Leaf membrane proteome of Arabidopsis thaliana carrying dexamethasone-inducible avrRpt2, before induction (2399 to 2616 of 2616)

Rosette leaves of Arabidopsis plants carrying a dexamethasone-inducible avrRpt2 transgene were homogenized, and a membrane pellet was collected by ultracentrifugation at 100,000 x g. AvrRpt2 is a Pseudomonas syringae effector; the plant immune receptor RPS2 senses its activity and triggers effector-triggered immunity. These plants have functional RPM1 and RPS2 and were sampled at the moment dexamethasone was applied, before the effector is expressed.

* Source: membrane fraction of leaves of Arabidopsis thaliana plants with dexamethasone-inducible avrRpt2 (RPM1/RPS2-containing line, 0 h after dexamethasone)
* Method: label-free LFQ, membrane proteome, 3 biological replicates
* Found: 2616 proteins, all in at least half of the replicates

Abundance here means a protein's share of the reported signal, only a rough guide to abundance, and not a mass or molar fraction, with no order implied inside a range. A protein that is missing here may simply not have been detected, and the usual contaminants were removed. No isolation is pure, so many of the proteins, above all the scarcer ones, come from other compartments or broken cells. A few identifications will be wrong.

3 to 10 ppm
AATP1 (ADP,ATP carrier protein 1, chloroplastic) [Q39002]: usual location: plastid and chloroplast; ABCB26 (ABC transporter B family member 26, chloroplastic) [Q8RY46]: usual location: plastid and chloroplast; ABCC5 (ABC transporter C family member 5) [Q7GB25]: usual location: membrane; ADF2 (Actin-depolymerizing factor 2) [Q39251]: usual location: cytoplasm and cytoskeleton; AED1 (Aspartyl protease AED1) [Q9LEW3]: usual location: secreted and extracellular space; AKR4C8 (Aldo-keto reductase family 4 member C8) [O80944]; ALDH22A1 (Aldehyde dehydrogenase 22A1) [Q0WSF1]: usual location: secreted; ALMT5 (Aluminum-activated malate transporter 5) [Q93Z29]: usual location: endoplasmic reticulum; ALY1 (THO complex subunit 4A) [Q8L773]: usual location: nucleus and nucleoplasm; AMPD (AMP deaminase) [O80452]: usual location: membrane and microsome membrane; AMT1-1 (Ammonium transporter 1 member 1) [P54144]: usual location: cell membrane; APR2/APR3/APR1 (5'-adenylylsulfate reductase 2, chloroplastic) [P92981]: usual location: plastid and chloroplast; ARC6 (Protein ACCUMULATION AND REPLICATION OF CHLOROPLASTS 6, chloroplastic) [Q9FIG9]: usual location: plastid and chloroplast; ASG2 (Protein ALTERED SEED GERMINATION 2) [Q94BQ3]: usual location: nucleus and cytoplasm; At1g04850 (ubiquitin-associated (UBA)/TS-N domain-containing protein) [AT1G04850]; At1g09870 (histidine acid phosphatase family protein) [AT1G09870]; AT1G13650 (BEST Arabidopsis thaliana protein match is: 18S pre-ribosomal assembly protein gar2-related (TAIR:AT2G03810.4)); At1g13730 (Nuclear transport factor 2 (NTF2) family protein with RNA binding (RRM-RBD-RNP motifs) domain) [AT1G13730]; AT1G19140.1 (FUNCTIONS IN: molecular_function unknown); AT1G29850 (double-stranded DNA-binding family protein); AT1G34220.2 (Regulator of Vps4 activity in the MVB pathway protein); AT1G45688.2 (unknown protein); AT1G48110 (evolutionarily conserved C-terminal region 7); AT1G56110 (homolog of nucleolar protein NOP56).
At1g61690 (phosphoinositide binding) [AT1G61690]; At1g64850 (Calcium-binding EF hand family protein) [AT1G64850]; At1g73110 (P-loop containing nucleoside triphosphate hydrolases superfamily protein) [AT1G73110]; AT1G75560 (zinc knuckle (CCHC-type) family protein); At1g77060 (Carboxyvinyl-carboxyphosphonate phosphorylmutase, chloroplastic) [O49290]: usual location: plastid and chloroplast; At1g79990 (Coatomer subunit beta'-1) [Q9CAA0]: usual location: cytoplasm and Golgi; At1g80480 (plastid transcriptionally active 17) [AT1G80480]; AT2G03640 (Nuclear transport factor 2 (NTF2) family protein with RNA binding (RRM-RBD-RNP motifs) domain); At2g17340 (Damage-control phosphatase At2g17340) [Q949P3]; At2g23200 (Probable receptor-like protein kinase At2g23200) [O22187]: usual location: membrane; AT2G23820 (Metal-dependent phosphohydrolase); AT2G26210 (Ankyrin repeat family protein); At2g29290/At2g29150 (Tropinone reductase homolog At2g29290) [Q9ZW13]; AT2G32580 (Protein of unknown function (DUF1068)); AT2G32850 (Protein kinase superfamily protein); At2g36835 (unknown protein) [AT2G36835]; At2g41900 (Zinc finger CCCH domain-containing protein 30) [P93755]; AT2G42310 (unknown protein); At2g46900 (AT2G46900 protein) [AT2G46900]; AT2G47960.1 (unknown protein); AT3G02900 (unknown protein); AT3G04260.1 (plastid transcriptionally active 3); AT3G09240.1 (Protein kinase protein with tetratricopeptide repeat domain); At3g09350 (Fes1A) [AT3G09350].
At3g09580 (FAD/NAD(P)-binding oxidoreductase family protein) [AT3G09580]; AT3G13990 (Kinase-related protein of unknown function (DUF1296)); At3g15260 (Probable protein phosphatase 2C 39) [Q9LDA7]; At3g15890 (PTI1-like tyrosine-protein kinase At3g15890) [Q9LSC2]; AT3G18860 (transducin family protein / WD-40 repeat family protein); AT3G22120 (cell wall-plasma membrane linker protein); At3g26700 (Protein kinase superfamily protein) [AT3G26700]; At3g44190 (FAD/NAD(P)-binding oxidoreductase family protein) [AT3G44190]; AT3G51580 (unknown protein); AT3G53030.1 (ser/arg-rich protein kinase 4); AT3G54760 (dentin sialophosphoprotein-related); At3g55020 (Ypt/Rab-GAP domain of gyp1p superfamily protein) [AT3G55020]; AT3G57320 (unknown protein); At3g62240 (RING/U-box superfamily protein) [AT3G62240]; At4g01400 (Pentatricopeptide repeat-containing protein At4g01400, mitochondrial) [Q8LDU5]: usual location: mitochondrion; At4g12770 (Auxilin-related protein 2) [Q0WQ57]: usual location: cytoplasm; At4g14930 (Survival protein SurE-like phosphatase/nucleotidase) [AT4G14930]; At4g19450 (Major facilitator superfamily protein) [AT4G19450]; AT4G21460 (Ribosomal protein S24/S35, mitochondrial); At4g24930 (Thylakoid lumenal 17.9 kDa protein, chloroplastic) [Q9SW33]: usual location: plastid and chloroplast; At4g27020 (unknown protein) [AT4G27020]; At4g27130/At1g54290 (Protein translation factor SUI1 homolog 1) [P41568]; At4g33640 (Costars family protein At4g33640) [Q8LBN7]; At4g33760 (Aspartate--tRNA ligase, chloroplastic/mitochondrial) [F4JJT9]: usual location: plastid and chloroplast.
At4g34920 (PLC-like phosphodiesterases superfamily protein) [AT4G34920]; AT4G36190 (Serine carboxypeptidase S28 family protein); At4g38550 (Arabidopsis phospholipase-like protein (PEARLI 4) family) [AT4G38550]; AT4G39420 (unknown protein); At5g11580 (Regulator of chromosome condensation (RCC1) family protein) [AT5G11580]; At5g13560 (unknown protein) [AT5G13560]; At5g15640 (Mitochondrial substrate carrier family protein) [AT5G15640]; At5g15980 (Small ribosomal subunit protein mS81 (rPPR8)) [Q8LPF1]: usual location: mitochondrion; At5g16730 (WEB family protein At5g16730, chloroplastic) [Q9LFE4]: usual location: plastid and chloroplast; At5g18230 (transcription regulator NOT2/NOT3/NOT5 family protein) [AT5G18230]; AT5G19130 (GPI transamidase component family protein / Gaa1-like family protein); AT5G19290.1 (alpha/beta-Hydrolases superfamily protein); AT5G20060 (alpha/beta-Hydrolases superfamily protein); At5g24710 (Transducin/WD40 repeat-like superfamily protein) [AT5G24710]; AT5G35180 (Protein of unknown function (DUF1336)); At5g37475 (Translation initiation factor eIF3 subunit) [AT5G37475]; At5g52320 (cytochrome P450, family 96, subfamily A, polypeptide 4) [AT5G52320]; AT5G56020.1 (Got1/Sft2-like vescicle transport protein family); At5g57345 (unknown protein) [AT5G57345]; At5g65750 (2-oxoglutarate dehydrogenase, E1 component) [AT5G65750]; AXR4 (Protein AUXIN RESPONSE 4) [Q9FZ33]: usual location: endoplasmic reticulum; BAM2/BAM1/TDR (Leucine-rich repeat receptor-like serine/threonine-protein kinase BAM2) [Q9M2Z1]: usual location: cell membrane; BIP3 (Heat shock 70 kDa protein BIP3) [Q8H1B3]: usual location: endoplasmic reticulum and nucleus; BRR2A (DExH-box ATP-dependent RNA helicase DExH12) [Q9SYP1]: usual location: nucleus.
BSK8/BSK5 (Serine/threonine-protein kinase BSK8) [Q9FHD7]: usual location: cell membrane; CAN2 (Staphylococcal-like nuclease CAN2) [F4IH31]: usual location: cell membrane; CESA5 (Cellulose synthase A catalytic subunit 5 [UDP-forming]) [Q8L778]: usual location: cell membrane; CHI1 (Chalcone--flavanone isomerase 1) [P41088]; CID7 (Polyadenylate-binding protein-interacting protein 7) [O64843]; CLC-C (Chloride channel protein CLC-c) [Q96282]: usual location: membrane; CLC-G (Putative chloride channel-like protein CLC-g) [P60300]: usual location: membrane; COX17-2/COX17-1 (Cytochrome c oxidase copper chaperone 2) [Q94FT1]: usual location: mitochondrion; CPK29 (Calcium-dependent protein kinase 29) [Q8RWL2]: usual location: membrane; CRK4 (Cysteine-rich receptor-like protein kinase 4) [Q9LZU4]: usual location: membrane; CRK7 (Cysteine-rich receptor-like protein kinase 7) [Q8L7G3]: usual location: membrane; CRWN1 (Protein CROWDED NUCLEI 1) [F4HRT5]: usual location: nucleus and nucleoplasm; CUT1 (3-ketoacyl-CoA synthase 6) [Q9XF43]: usual location: endoplasmic reticulum; CYP71B5 (Cytochrome P450 71B5) [O65784]: usual location: membrane; CYP97A3 (Protein LUTEIN DEFICIENT 5, chloroplastic) [Q93VK5]: usual location: plastid and chloroplast; DEK4 (DEK domain-containing chromatin-associated protein 4) [F4K4Y5]: usual location: nucleus and nucleolus; DHS1 (Phospho-2-dehydro-3-deoxyheptonate aldolase 1, chloroplastic) [P29976]: usual location: plastid and chloroplast; DTX27/DTX26/DTX28 (Protein DETOXIFICATION 27) [Q9FKQ1]: usual location: membrane; DVR (Divinyl chlorophyllide a 8-vinyl-reductase, chloroplastic) [Q1H537]: usual location: plastid and chloroplast; EGY2 (Probable zinc metalloprotease EGY2, chloroplastic) [Q9FFK3]: usual location: plastid and chloroplast; EIF2A (Eukaryotic translation initiation factor 2 subunit alpha) [Q9FE78]: usual location: cytoplasm and cytosol; EIF4E1 (Eukaryotic translation initiation factor 4E-1) [O23252]: usual location: nucleus and cytoplasm; EPSIN1 (Clathrin interactor EPSIN 1) [Q8VY07]: usual location: Golgi and prevacuolar compartment; EXA1 (Protein ESSENTIAL FOR POTEXVIRUS ACCUMULATION 1) [Q9FMM3]: usual location: cytoplasm and cytosol.
EXO84B (Exocyst complex component EXO84B) [Q9LTB0]: usual location: cytoplasm and cytosol; FAMT (Farnesoic acid carboxyl-O-methyltransferase) [Q9FYC4]; FLK (Flowering locus K homology domain) [Q9SR13]: usual location: nucleus and cytoplasm; FTSH9 (ATP-dependent zinc metalloprotease FTSH 9, chloroplastic) [Q9FIM2]: usual location: plastid and chloroplast; G6PD1 (Glucose-6-phosphate 1-dehydrogenase 1, chloroplastic) [Q43727]: usual location: plastid and chloroplast; GC5 (Golgin candidate 5) [Q0WVL7]: usual location: Golgi and cytoplasm; GEM (GLABRA2 expression modulator) [Q8S8F8]; GMII (Alpha-mannosidase 2) [Q9LFR0]: usual location: Golgi; GPA1 (Guanine nucleotide-binding protein alpha-1 subunit) [P18064]: usual location: cell membrane; HCF173 (Protein HIGH CHLOROPHYLL FLUORESCENCE PHENOTYPE 173, chloroplastic) [Q8W4D6]: usual location: plastid and chloroplast; HDA19 (Histone deacetylase 19) [O22446]: usual location: nucleus; HISN4 (Imidazole glycerol phosphate synthase hisHF, chloroplastic) [Q9SZ30]: usual location: plastid and chloroplast; HSR4 (Protein HYPER-SENSITIVITY-RELATED 4) [Q8VZG2]: usual location: membrane; IAR1 (IAA-alanine resistance protein 1) [Q9M647]: usual location: membrane; IBR3 (Probable acyl-CoA dehydrogenase IBR3) [Q8RWZ3]: usual location: peroxisome; IDH1/IDH2 (Isocitrate dehydrogenase [NAD] regulatory subunit 1, mitochondrial) [Q8LFC0]: usual location: mitochondrion; LARP6B (La-related protein 6B) [O80567]: usual location: nucleus; LOG2 (Probable E3 ubiquitin-protein ligase LOG2) [Q9S752]: usual location: cell membrane; LOX1 (Linoleate 9S-lipoxygenase 1) [Q06327]: usual location: cytoplasm; LPAT2/LPAT3 (1-acyl-sn-glycerol-3-phosphate acyltransferase 2) [Q8LG50]: usual location: endoplasmic reticulum; MAMYB (Transcription factor MAMYB) [Q9ASQ2]: usual location: endoplasmic reticulum and nucleus; MBS2 (Protein METHYLENE BLUE SENSITIVITY 2) [Q9FFD8]: usual location: nucleus and cytoplasm; MES10 (Methylesterase 10) [Q8S9K8]; MLO1 (MLO-like protein 1) [O49621]: usual location: cell membrane.
MRL1 (Pentatricopeptide repeat-containing protein MRL1, chloroplastic) [Q0WLC6]: usual location: plastid and chloroplast; MTN1 (5'-methylthioadenosine nucleosidase) [Q9T0I8]; ndhI (NAD(P)H-quinone oxidoreductase subunit I, chloroplastic) [P56755]: usual location: plastid and chloroplast; NOP5-2 (Probable nucleolar protein 5-2) [Q9MAB3]: usual location: nucleus and nucleolus; OFUT15 (O-fucosyltransferase 15) [F4HYR4]: usual location: membrane; OPT4 (Oligopeptide transporter 4) [Q9FME8]: usual location: membrane; OTU2 (OVARIAN TUMOR DOMAIN-containing deubiquitinating enzyme 2) [Q9LPT6]; OTU5 (OVARIAN TUMOR DOMAIN-containing deubiquitinating enzyme 5) [Q9LYC7]; PAT07 (Probable protein S-acyltransferase 7) [Q0WQK2]: usual location: cell membrane; PAT24 (Protein S-acyltransferase 24) [Q52T38]: usual location: Golgi and cytoplasmic vesicle membrane; PATROL1 (Protein unc-13 homolog) [Q8RX56]: usual location: cytoplasm and cell membrane; PDR2 (Probable manganese-transporting ATPase PDR2) [Q9LT02]: usual location: endoplasmic reticulum; PFD3 (Prefoldin subunit 3) [P57741]: usual location: cytoplasm and nucleus; PFD5 (Prefoldin subunit 5) [P57742]: usual location: cytoplasm and nucleus; PFP-ALPHA2 (Pyrophosphate--fructose 6-phosphate 1-phosphotransferase subunit alpha 2) [Q9C9K3]: usual location: cytoplasm; PIP1.4 (Probable aquaporin PIP1-4) [Q39196]: usual location: cell membrane; PTEN2A (Phosphatidylinositol 3,4,5-trisphosphate 3-phosphatase and protein-tyrosine-phosphatase PTEN2A) [Q9LT75]; PUB1 (Probable ubiquitin conjugation factor E4) [Q9LF41]: usual location: cytoplasm and nucleus; PUX8 (Plant UBX domain-containing protein 8) [F4JPR7]; RABA1G (Ras-related protein RABA1g) [Q9LK99]: usual location: cell membrane; RABF2A (Ras-related protein RABF2a) [P31582]: usual location: endosome membrane and prevacuolar compartment membrane; RANGAP2 (RAN GTPase-activating protein 2) [Q9M651]: usual location: cytoplasm and nucleus; RCCR (Red chlorophyll catabolite reductase, chloroplastic) [Q8LDU4]: usual location: plastid and chloroplast; RD22 (BURP domain protein RD22) [Q08298].
RH53 (DEAD-box ATP-dependent RNA helicase 53, mitochondrial) [Q9LUW5]: usual location: mitochondrion; RNP1 (Heterogeneous nuclear ribonucleoprotein 1) [Q8W034]: usual location: nucleus and cytoplasm; RPS21B (Small ribosomal subunit protein eS21z) [Q9M337]; RPS25D (Small ribosomal subunit protein eS25x) [Q8GYL5]; SAC7 (Phosphoinositide phosphatase SAC7) [Q9C5G5]: usual location: endoplasmic reticulum and cytoplasmic vesicle membrane; SH3P1 (SH3 domain-containing protein 1) [Q9C865]: usual location: cytoplasmic vesicle and clathrin-coated vesicle; SOT18 (Cytosolic sulfotransferase 18) [Q9C9C9]: usual location: cytoplasm; SQS1 (Squalene synthase 1) [P53799]: usual location: endoplasmic reticulum; SR45 (Serine/arginine-rich splicing factor SR45) [Q9SEE9]: usual location: nucleus and nucleoplasm; STP13 (Sugar transport protein 13) [Q94AZ2]: usual location: cell membrane; SUGTL3 (Sugar transporter ERD6-like 2) [Q4F7G0]: usual location: membrane; SWEET12 (Bidirectional sugar transporter SWEET12) [O82587]: usual location: cell membrane; THE1/At2g21480 (Receptor-like protein kinase THESEUS 1) [Q9LK35]: usual location: cell membrane; THIC (Phosphomethylpyrimidine synthase, chloroplastic) [O82392]: usual location: plastid and chloroplast; TIC20-II (Protein TIC 20-II, chloroplastic) [O82251]: usual location: plastid and chloroplast; TIM17-2 (Mitochondrial import inner membrane translocase subunit TIM17-2) [Q9SP35]: usual location: mitochondrion; TOR (Serine/threonine-protein kinase TOR) [Q9FR53]: usual location: cytoplasm and nucleus; TPK1 (Two-pore potassium channel 1) [Q8LBL1]: usual location: vacuole; TRX9 (Thioredoxin H9) [Q9C9Y6]: usual location: cell membrane; TSA1 (TSK-associating protein 1) [F4ICX9]: usual location: endoplasmic reticulum and nucleus; UBP14 (Ubiquitin carboxyl-terminal hydrolase 14) [Q8L6Y1]; UBP1B/UBP1A/UBP1C (Oligouridylate-binding protein 1B) [Q9LQI9]: usual location: nucleus; UGT74F2 (UDP-glycosyltransferase 74F2) [O22822]; UGT75B1 (UDP-glycosyltransferase 75B1) [Q9LR44]: usual location: cytoplasm and perinuclear region.
UGT78D1 (Flavonol-3-O-rhamnosyltransferase) [Q9S9P6]; UGT78D2/UGT78D4 (Flavonol 3-O-glucosyltransferase) [Q9LFJ8]; VTE4 (Tocopherol O-methyltransferase, chloroplastic) [Q9ZSK1]: usual location: plastid and chloroplast; VTE6 (Protein VTE6, chloroplastic) [Q9SYM0]: usual location: plastid and chloroplast; ZDS1 (Zeta-carotene desaturase, chloroplastic/chromoplastic) [Q38893]: usual location: plastid and chloroplast.

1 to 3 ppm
APUM3/APUM1/APUM2/… (Pumilio homolog 3) [Q9ZW02]; At1g01930 (zinc finger protein-related) [AT1G01930]; At1g09600 (Probable serine/threonine-protein kinase At1g09600) [F4I114]; At1g22060 (LOCATED IN: vacuole) [AT1G22060]; AT1G24300 (GYF domain-containing protein); At2g20960 (Arabidopsis phospholipase-like protein (PEARLI 4) family) [AT2G20960]; At3g03060 (P-loop containing nucleoside triphosphate hydrolases superfamily protein) [AT3G03060]; At3g50370 (unknown protein) [AT3G50370].
AT4G21445.1 (unknown protein); At5g59870 (Probable histone H2A.7) [Q9FJE8]; F3H (Naringenin,2-oxoglutarate 3-dioxygenase) [Q9S818]; KEU (SNARE-interacting protein KEULE) [Q9C5X3]; MCCB (Methylcrotonoyl-CoA carboxylase beta chain, mitochondrial) [Q9LDD8]; MSI2/MSI3 (WD-40 repeat-containing protein MSI2) [O22468]; PEX5 (Peroxisome biogenesis protein 5) [Q9FMA3]; SD11 (G-type lectin S-receptor-like serine/threonine-protein kinase SD1-1) [O81833].
SYP41 (Tlg2p-like protein a) [O65359]; TIC (Protein TIME FOR COFFEE) [Q94KE2]; UBC35 (Ubiquitin-conjugating enzyme E2 35) [Q94A97]; UTR2 (UDP-galactose/UDP-glucose transporter 2) [Q29Q28].

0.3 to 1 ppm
APG3 (Peptide chain release factor APG3, chloroplastic) [Q8RX79]: usual location: plastid and chloroplast.